Homo sapiens NDUFS8 (NADH dehydrogenase [ubiquinone] iron-sulfur protein 8, mitochondrial) [O00217] (entries 1 to 228 of 915)

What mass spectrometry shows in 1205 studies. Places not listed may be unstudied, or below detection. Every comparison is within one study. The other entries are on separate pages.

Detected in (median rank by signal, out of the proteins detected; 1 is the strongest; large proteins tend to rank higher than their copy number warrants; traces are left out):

- OV231 cells; no. 160 of 7200 (1 study)
- cultured adipocytes; no. 190 of 6000 (1 study)
- occipital artery; no. 170 of 4200 (1 study)
- interventricular septum; no. 240 of 5400 (1 study)
- jejunal enterocytes; no. 260 of 6200 (1 study)
- sensorimotor cortex; no. 190 of 3200 (1 study)
- left ventricle; no. 250 of 5000 (5 studies, 110 to 370)
- left ventricle myocardium; no. 190 of 2700 (3 studies, 48 to 400)
- temporal artery; no. 250 of 4200 (1 study)
- right ventricle myocardium; no. 200 of 2600 (1 study)
- IMR-90 cells; no. 340 of 7500 (1 study)
- jejunal mucosa; no. 330 of 6400 (1 study)
- middle temporal gyrus; no. 240 of 3200 (1 study)
- right atrial appendage; no. 280 of 3900 (1 study)
- heart left ventricle; no. 270 of 3100 (5 studies, 240 to 310)
- NCI-H660 cells; no. 480 of 9500 (1 study)
- PEO1 cells; no. 390 of 6300 (1 study)
- type 2 skeletal muscle fibers; no. 220 of 1900 (1 study)
- myocardium; no. 280 of 2800 (1 study)
- heart; no. 280 of 2400 (6 studies, 160 to 1300)
- skeletal muscle fibers; no. 270 of 2200 (7 studies, 220 to 630)
- soleus muscle; no. 400 of 4700 (2 studies, 200 to 600)
- temporal cortex; no. 420 of 4800 (2 studies, 370 to 470)
- right atrium; no. 440 of 5200 (2 studies, 420 to 460)
- jejunal enteroids; no. 510 of 6700 (1 study)
- amygdala; no. 260 of 1700 (1 study)
- type 1 skeletal muscle fibers; no. 280 of 1900 (1 study)
- left atrium; no. 480 of 5300 (1 study)
- cardiac organoids; no. 510 of 5200 (2 studies, 450 to 570)
- OV81.2 cells; no. 640 of 7200 (1 study)
- OVCAR-3 cells; no. 740 of 8700 (2 studies, 360 to 1100)
- bronchoalveolar lavage fluid; no. 550 of 4600 (1 study)
- skin tumor; no. 700 of 6500 (1 study)
- HD-MB03 cells; no. 580 of 4300 (2 studies, 470 to 690)
- motor cortex; no. 490 of 3000 (1 study)
- skeletal muscle; no. 420 of 2100 (17 studies, middle half 360 to 570)
- dentate gyrus; no. 640 of 4900 (1 study)
- colon cancer cells; no. 720 of 6100 (1 study)
- kidney cortex; no. 630 of 4600 (2 studies, 550 to 710)
- bile duct; no. 640 of 4600 (1 study)
- hippocampal graft (Homo sapiens with Mus musculus); no. 840 of 7600 (1 study)
- frontal cortex; no. 580 of 3700 (5 studies, 570 to 1100)
- CA1 region of hippocampus; no. 710 of 5300 (1 study)
- patient-derived tumoroids; no. 800 of 6600 (1 study)
- diffuse intrinsic pontine glioma cells; no. 500 of 2600 (1 study)
- colon goblet cells; no. 820 of 6800 (1 study)
- KMS-34 cells; no. 680 of 4700 (1 study)
- substantia nigra; no. 700 of 4800 (3 studies, 420 to 1800)
- BE(2)-C cells; no. 760 of 5400 (2 studies, 620 to 900)
- QBI-293 cells; no. 860 of 7000 (1 study)
- prefrontal cortex; no. 740 of 5000 (2 studies, 410 to 1100)
- MEG-01 cells; no. 890 of 7300 (2 studies, 760 to 1000)
- medulla oblongata; no. 580 of 2900 (1 study)
- retina; no. 680 of 4100 (2 studies, 550 to 820)
- entorhinal cortex; no. 740 of 4800 (1 study)
- cerebral cortex; no. 790 of 5500 (5 studies, 340 to 1700)
- temporal lobe; no. 680 of 3800 (1 study)
- occipital cortex; no. 680 of 3800 (1 study)
- stem cell-derived islets; no. 770 of 4700 (1 study)
- craniopharyngioma; no. 680 of 3600 (1 study)
- mobilized peripheral blood CD34+ cells; no. 1100 of 8300 (1 study)
- MFM223 and MDA-MB-231 cells; no. 970 of 6900 (1 study)
- BT12 cells; no. 570 of 2400 (1 study)
- lung adenocarcinoma cells; no. 990 of 7100 (2 studies, 840 to 1100)
- vertebra bone marrow; no. 870 of 5400 (1 study)
- HEK293 Flp-In cells; no. 1100 of 8400 (1 study)
- parietal cortex; no. 720 of 3700 (1 study)
- brain; no. 820 of 4700 (5 studies, 220 to 1700)
- left atrial appendage; no. 560 of 2200 (1 study)
- adrenal gland; no. 960 of 6300 (3 studies, 480 to 1100)
- endothelial colony forming cells; no. 1100 of 8300 (1 study)
- leukemic stem/progenitor cells; no. 1100 of 7800 (1 study)
- perirhinal cortex; no. 860 of 4900 (1 study)
- pheochromocytoma cells; no. 740 of 3600 (1 study)
- exocrine pancreas; no. 930 of 5800 (2 studies, 560 to 1300)
- U-87 MG cells; no. 1100 of 7400 (3 studies, 620 to 2900)
- AMO-1 cells; no. 780 of 3900 (2 studies, 410 to 1200)
- pelvis bone marrow; no. 930 of 5500 (1 study)
- cerebellum; no. 780 of 3700 (5 studies, 430 to 1300)
- hepatocyte-like cells; no. 730 of 3300 (1 study)
- urothelial cells (Homo sapiens with BK polyomavirus); no. 1100 of 7500 (1 study)
- H460 cells; no. 900 of 4800 (2 studies, 820 to 980)
- skin organoid epidermis; no. 1100 of 7100 (1 study)
- lung endothelial cells; no. 1200 of 8500 (1 study)
- induced neurons; no. 1000 of 5900 (5 studies, 500 to 3100)
- H1299 cells; no. 1200 of 7300 (3 studies, 860 to 1200)
- primary hepatocytes; no. 950 of 4900 (3 studies, 630 to 1100)
- urothelial cells; no. 1200 of 7500 (1 study)
- kidney endothelial cells; no. 1300 of 8500 (1 study)
- kidney; no. 760 of 3100 (8 studies, middle half 640 to 820)
- intestinal organoid monolayers (Homo sapiens with microbial community); no. 1100 of 6300 (1 study)
- proximal tubular epithelial cells; no. 1100 of 6400 (1 study)
- premotor cortex; no. 840 of 3700 (1 study)
- LNCaP cells; no. 1100 of 6000 (7 studies, 480 to 1300)
- Merkel cell carcinoma xenograft tumor (Homo sapiens with Mus musculus); no. 1400 of 11000 (1 study)
- SK-MEL-239 cells; no. 950 of 4700 (1 study)
- differentiated neural progenitor cells; no. 1100 of 5900 (1 study)
- prostate cancer cells; no. 1300 of 8400 (2 studies, 1100 to 1500)
- renal proximal tubular epithelial cells; no. 1200 of 7500 (1 study)
- A375R cells; no. 1100 of 5600 (1 study)
- MM.1S cells; no. 1100 of 5600 (8 studies, middle half 780 to 1600)
- muscle-tendon tissue; no. 790 of 3000 (1 study)
- aortic endothelial cells; no. 1300 of 8600 (1 study)
- mature monocyte-derived dendritic cells (Homo sapiens with human herpesvirus 1); no. 890 of 3800 (1 study)
- duodenum; no. 530 of 1300 (2 studies, 490 to 570)
- HepaRG cells; no. 690 of 2200 (3 studies, 600 to 1400)
- cardiac endothelial cells; no. 1400 of 8400 (1 study)
- kidney tubulointerstitium; no. 1200 of 6800 (1 study)
- EGI-1 cells; no. 1100 of 5800 (1 study)
- NCI-H929 cells; no. 1400 of 8500 (1 study)
- brain endothelial cells; no. 1400 of 8500 (1 study)
- MCF10A cells; no. 1100 of 4900 (8 studies, middle half 910 to 1400)
- SK-BR-3 cells; no. 1000 of 4500 (2 studies)
- cardiac microtissue; no. 880 of 3300 (1 study)
- N/TERT-1 keratinocytes; no. 1300 of 6900 (1 study)
- BEAS-2B cells; no. 1100 of 5100 (2 studies, 940 to 1300)
- hippocampus; no. 1000 of 4100 (4 studies, 710 to 1000)
- renal proximal tubular epithelial cells (Homo sapiens with BK polyomavirus); no. 1300 of 7500 (1 study)
- RPMI-8226 cells; no. 1200 of 6200 (2 studies, 1100 to 1300)
- A2780 cells; no. 1200 of 6100 (4 studies, 1000 to 1500)
- colorectal cancer organoids; no. 1200 of 6200 (3 studies, 380 to 2400)
- pancreatic neuroendocrine neoplasm; no. 1300 of 7000 (1 study)
- HMC3 cells; no. 1400 of 8100 (2 studies, 890 to 2000)
- liver endothelial cells; no. 1500 of 8400 (1 study)
- retinal pigment epithelium; no. 1300 of 7100 (1 study)
- astrocytes (Homo sapiens with Human immunodeficiency virus 1 with Severe acute respiratory syndrome coronavirus 2); no. 1200 of 5600 (1 study)
- peripheral blood AML blasts; no. 1200 of 5500 (1 study)
- MV4-11 cells; no. 1300 of 6300 (6 studies, 880 to 2200)
- vertebra; no. 1200 of 5700 (1 study)
- DAOY cells; no. 1300 of 5900 (2 studies, 1200 to 1300)
- bone marrow plasma cells; no. 1200 of 4900 (2 studies, 180 to 2100)
- hepatic progenitor cells; no. 960 of 3400 (1 study)
- iPSC-derived cardiomyocytes; no. 1100 of 4600 (8 studies, middle half 820 to 1300)
- anterior lens capsule; no. 1200 of 5500 (1 study)
- PSN1 cells; no. 1600 of 8900 (1 study)
- prostate cancer organoids; no. 1400 of 7100 (1 study)
- astrocytes (Homo sapiens with Severe acute respiratory syndrome coronavirus 2); no. 1300 of 5600 (1 study)
- neuroblastoma cells; no. 670 of 1600 (1 study)
- adipocytes; no. 1000 of 3700 (2 studies, 700 to 1400)
- peripheral blood leukemia cells; no. 1300 of 5600 (3 studies, 1300 to 1700)
- VCaP cells; no. 1300 of 6300 (2 studies, 940 to 1700)
- glioblastoma primary cells; no. 950 of 3200 (1 study)
- Huh7 xenograft tumor (Homo sapiens with Mus musculus); no. 1100 of 4400 (1 study)
- skull; no. 1100 of 4200 (2 studies, 890 to 1300)
- HT-29 cells; no. 1500 of 7500 (5 studies, 940 to 3000)
- epidermis of skin equivalent; no. 1000 of 3700 (1 study)
- transplanted colon organoids; no. 1200 of 4700 (1 study)
- skeletal muscle myotubes; no. 1000 of 3400 (2 studies)
- HepG2 cells; no. 1300 of 5800 (21 studies, middle half 960 to 2000)
- MelJuSo cells; no. 1300 of 5000 (2 studies, 580 to 1900)
- HEL cells; no. 1300 of 5500 (1 study)
- coronary artery endothelial cells; no. 1200 of 4700 (3 studies, 540 to 1600)
- T-ALL cells; no. 1500 of 7500 (1 study)
- pericytes (Homo sapiens with Severe acute respiratory syndrome coronavirus 2); no. 1400 of 6500 (1 study)
- PC-3 cells; no. 1500 of 6900 (7 studies, 800 to 3600)
- BT-474 cells; no. 1500 of 7300 (2 studies, 1100 to 2000)
- Huh7 cells; no. 1500 of 7200 (11 studies, middle half 860 to 1600)
- meninges; no. 950 of 2800 (2 studies, 850 to 1000)
- iPSC-derived endothelial cells; no. 1500 of 6700 (1 study)
- myospheres; no. 900 of 2500 (1 study)
- iPSC-derived midbrain dopaminergic neurons; no. 1500 of 6800 (2 studies, 1300 to 1700)
- OVCAR-8 cells; no. 1400 of 6000 (3 studies, 1200 to 2900)
- ovary; no. 1100 of 3600 (2 studies)
- pancreatic β-like cell spheroids; no. 890 of 2400 (1 study)
- MDA-MB-415 cells; no. 1200 of 4000 (1 study)
- BLM cells; no. 1600 of 7700 (1 study)
- T-REx-293 cells; no. 1500 of 7100 (2 studies, 1400 to 1700)
- acute myeloid leukemia cells; no. 1200 of 4300 (1 study)
- liver metastasis; no. 1500 of 7000 (1 study)
- cultured cancer cells; no. 1700 of 8300 (1 study)
- EBC-1 cells; no. 1300 of 5000 (2 studies, 950 to 1700)
- HMy2.C1R cells; no. 1600 of 7700 (1 study)
- HUVEC; no. 1500 of 6500 (5 studies, 1200 to 2600)
- SK-MEL-28 cells; no. 1600 of 7000 (2 studies, 1400 to 1700)
- white matter; no. 840 of 2000 (6 studies, 200 to 2100)
- HBLAK cells; no. 920 of 2400 (1 study)
- HK-2 cells; no. 1300 of 4600 (2 studies, 970 to 1600)
- pancreatic ductal adenocarcinoma xenograft (Homo sapiens with Mus musculus); no. 1000 of 2800 (1 study)
- dorsolateral prefrontal cortex; no. 1000 of 2800 (1 study)
- esophageal epithelium; no. 940 of 2500 (1 study)
- HSC-6 cells; no. 1100 of 3200 (1 study)
- colorectal tumor; no. 1300 of 5100 (4 studies, 980 to 2200)
- KM12 cells; no. 1400 of 5500 (2 studies, 560 to 2200)
- SK-N-BE(2)-C cells; no. 1300 of 4700 (1 study)
- pericytes (Homo sapiens with Human immunodeficiency virus 1 with Severe acute respiratory syndrome coronavirus 2); no. 1500 of 6500 (1 study)
- CD4+CCR6+ T cells; no. 1400 of 5000 (1 study)
- HCT-15 cells; no. 1500 of 5900 (2 studies, 340 to 2600)
- blood outgrowth endothelial cells; no. 1800 of 8300 (1 study)
- K029A cells; no. 1600 of 6600 (1 study)
- Flp-In 293 cells; no. 1700 of 7700 (1 study)
- cerebral organoids; no. 1600 of 6800 (5 studies, 700 to 3600)
- breast cell lines; no. 950 of 2300 (1 study)
- cancer-associated fibroblasts; no. 1600 of 6700 (2 studies, 1000 to 2200)
- liver sinusoidal endothelial cells; no. 1600 of 6800 (1 study)
- iPSC-derived dopaminergic neurons; no. 1800 of 8800 (1 study)
- iPSC-derived cardiomyocyte differentiation culture; no. 1300 of 4400 (1 study)
- T24 cells; no. 1700 of 7700 (2 studies, 1000 to 2400)
- HEK293 cells; no. 1500 of 6000 (44 studies, middle half 1100 to 2100)
- cardiac fibroblasts; no. 1300 of 3900 (1 study)
- HEK293T cells; no. 1500 of 5500 (42 studies, middle half 1100 to 2000)
- 2-cell embryo; no. 1600 of 6100 (1 study)
- fibroblasts; no. 1700 of 6800 (5 studies, 810 to 3400)
- C3A cells; no. 1200 of 3400 (1 study)
- CD4+ CAR-T cells; no. 1400 of 5100 (1 study)
- colorectal adenoma; no. 1500 of 5200 (2 studies, 1200 to 1700)
- ReN-derived astrocytes; no. 970 of 2300 (1 study)
- granulosa cells; no. 1400 of 4600 (3 studies, 980 to 2300)
- MOLM-13 cells; no. 1500 of 5800 (3 studies, 730 to 1900)
- hESC-derived organoids; no. 1700 of 7200 (1 study)
- CD4+ T cells; no. 1500 of 5200 (4 studies, 670 to 1900)
- iris; no. 1100 of 2800 (1 study)
- H441 cells; no. 1800 of 7700 (2 studies, 1200 to 2300)
- Calu-3 cells; no. 1800 of 7400 (2 studies, 1400 to 2100)
- articular chondrocytes; no. 1700 of 7200 (1 study)
- luminal progenitor cells; no. 1600 of 5800 (1 study)
- MD55A3 cells; no. 1800 of 7700 (1 study)
- germinal vesicle oocytes; no. 1600 of 6000 (1 study)
- K562 cells; no. 1600 of 6100 (21 studies, middle half 1300 to 2300)
- RH36 cells; no. 1400 of 4300 (1 study)
- intestine; no. 970 of 2200 (1 study)
- hepatocytes; no. 1200 of 3500 (7 studies, 920 to 1700)
- stratum corneum; no. 1200 of 3500 (1 study)
- SK-HEP-1 cells; no. 1300 of 3600 (1 study)
- A549 cells; no. 1700 of 6400 (25 studies, middle half 1300 to 2300)
- A431 cells; no. 1700 of 6200 (4 studies, 940 to 2200)
- intestinal epithelial cell monolayers; no. 1600 of 5500 (1 study)
- microglia; no. 1800 of 7200 (1 study)
- AC16 cells; no. 1700 of 6500 (2 studies, 1300 to 2100)